== Uncharacterized protein (LOC101262892), Solanum lycopersicum ==

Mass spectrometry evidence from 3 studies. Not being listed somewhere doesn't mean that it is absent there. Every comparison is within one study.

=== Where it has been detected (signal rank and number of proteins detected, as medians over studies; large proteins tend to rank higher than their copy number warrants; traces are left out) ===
* stamen: rank 64 of 2100 (1 study)
* leaf: rank 140 of 2100 (1 study)

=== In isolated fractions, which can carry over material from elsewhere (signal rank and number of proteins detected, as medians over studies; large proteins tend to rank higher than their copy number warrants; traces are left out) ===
* phloem exudate: rank 350 of 1900 (1 study)